Mrm2 (rRNA methyltransferase 2, mitochondrial) in Mus musculus [Q9CPY0]

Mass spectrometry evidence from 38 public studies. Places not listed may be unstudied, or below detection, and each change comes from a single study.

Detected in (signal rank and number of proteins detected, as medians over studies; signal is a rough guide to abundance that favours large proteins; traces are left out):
- brown adipose tissue  #2600 of 6000 (5 studies, 2000 to 3700)
- cardiomyocytes  #2600 of 5800 (2 studies, 2300 to 3000)
- heart  #2700 of 4700 (4 studies, 2100 to 3500)
- soleus muscle  #2900 of 4800 (1 study)
- right ventricle  #3200 of 4900 (1 study)
- adipose tissue  #3800 of 6500 (1 study)
- kidney tubules  #3900 of 6600 (1 study)
- hepatocytes  #4300 of 7700 (2 studies, 4300 to 4400)
- embryonic stem cells  #4200 of 6200 (2 studies, 2700 to 5700)
- BV-2 cells  #5000 of 8100 (1 study)
- liver  #5100 of 7900 (2 studies, 4900 to 5400)
- kidney  #5100 of 7400 (3 studies, 3700 to 7200)
- primary neurons  #5900 of 9200 (1 study)
- pancreatic islets  #5800 of 8500 (2 studies, 5700 to 5900)
- subcutaneous adipose tissue  #5900 of 8700 (1 study)

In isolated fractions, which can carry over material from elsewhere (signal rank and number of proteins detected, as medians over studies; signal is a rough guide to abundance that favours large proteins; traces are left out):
- heart, mitochondria  #810 of 3000 (1 study)

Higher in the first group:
- primary CD4+ T cells from mice transduced with an empty vector | CD3/CD28 activation for 48 h vs non-stimulated, empty vector | 1.7-fold (n=4)
- EpCAM+ colonic epithelial cells sorted from distal colon of C57BL/6 mice | wild-type C. rodentium-attached cells (6 dpi) vs uninfected | 1.3-fold (n=3)
- EpCAM+ colonic epithelial cells sorted from distal colon of C57BL/6 mice | CRM12 C. rodentium-attached cells (6 dpi) vs uninfected | 1.4-fold (n=3)
- mouse embryonic fibroblasts and early iPSC colonies during reprogramming with Yamanaka factors | CYLD-deficient vs wild-type, day 3 of reprogramming | 1.6-fold (n=3)
- ultrapure mitochondria isolated from liver of adult male C57BL/6N mice on a chow diet | IMT vs vehicle, both on a chow diet | 1.7-fold (n=3)
- ultrapure mitochondria isolated from liver of adult male C57BL/6N mice on a high-fat diet | IMT vs vehicle, both on a high-fat diet | 1.7-fold (n=3)
- subcutaneous white adipose tissue of male C57BL/6J mice | cold (5 °C) vs thermoneutral (30 °C), 3 weeks | 1.8-fold (n=5)

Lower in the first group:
- heart tissue of mice | heterozygous Chchd10 mutant knock-in vs wild type | 1.6-fold (n=4)
- immortalized adult-derived mouse microglial (IMG) cells | LPS (24 h) vs untreated, in wild type cells | 1.5-fold (n=3)
- kidney of adult male C57BL/6 mice | sepsis-associated acute kidney injury vs sepsis without kidney injury, both 24 h after LPS | 1.6-fold (n=6)
- kidney of mice with hepatocyte-specific Uox deletion and control mice | liver-specific Uox knockout vs control | 1.8-fold (n=6)
- liver of mice | CDAHFD vs regular chow | 2.2-fold (n=6)
- right ventricle of mice | Pkp2 conditional knockout vs control | 1.4-fold (n=5)

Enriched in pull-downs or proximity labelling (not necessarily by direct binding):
- pull-downs with avidin beads from mouse liver lysate | RACK2 pull-down vs beads without RACK2, both with 10 uM KIKIC peptide | 2.4-fold (n=2)